**Vanillylmandelic acid**

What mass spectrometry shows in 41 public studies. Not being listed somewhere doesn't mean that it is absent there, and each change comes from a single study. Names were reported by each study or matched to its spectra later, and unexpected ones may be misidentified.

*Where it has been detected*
blood plasma (Homo sapiens) [17 studies]
urine (Homo sapiens) [10 studies]
blood serum (Homo sapiens) [3 studies]
feces (Homo sapiens) [3 studies]
pancreas (Homo sapiens) [1 study]
blood serum (Homo sapiens with Plasmodium falciparum) [1 study]
liver (Homo sapiens) [1 study]
blood (Homo sapiens) [1 study]
amniotic fluid (Homo sapiens) [1 study]
clear cell renal cell carcinoma (Homo sapiens) [1 study]
kidney (Homo sapiens) [1 study]
urine (Mus musculus with Anaerostipes sp.) [1 study]
urine (Mus musculus with Citrobacter portucalensis) [1 study]
kidney (Mus musculus) [1 study]
liver (Mus musculus) [1 study]
feces (Mus musculus) [1 study]
fruit (Prunus armeniaca) [1 study]
cultured cells (Saccharomyces cerevisiae) [1 study]
feces (microbial community with Homo sapiens) [1 study]

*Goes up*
plasma of young adult volunteers; immediately after 90-minute run vs before run: 2× (n=19)
plasma from adult humans; septic shock vs ambulatory controls: 6.2× (n=19)
plasma from adult humans; cardiogenic shock vs ambulatory controls: 2.3× (n=19)
plasma from adult humans; septic shock vs cardiogenic shock: 2.5× (n=19)
cerebellum of male and female C57BL/6NCrl mice; 16 weeks vs 3 weeks old: 1.9× (n=16)
cerebral cortex of male and female C57BL/6NCrl mice; 16 weeks vs 3 weeks old: 1.7× (n=16)
feces of female C57BL/6J mice bearing subcutaneous tumors; high-cellulose purified diet vs low-fiber purified diet, both with anti-PD-1: 2× (n=6)
feces of female C57BL/6J mice bearing subcutaneous tumors; high-cellulose purified diet with 1.9% inulin vs low-fiber purified diet, both with anti-PD-1: 2.6× (n=6)
feces of female C57BL/6J mice bearing subcutaneous tumors; high-cellulose purified diet with 8% inulin vs low-fiber purified diet, both with anti-PD-1: 2.5× (n=6)
urine of patients with lung cancer; last week before death vs more than 12 weeks before death: 1.7× (n=26)

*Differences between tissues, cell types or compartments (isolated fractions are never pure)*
Homo sapiens; ccRCC tumour vs adjacent normal kidney, both sampled intraoperatively in vivo: 9× lower (n=5)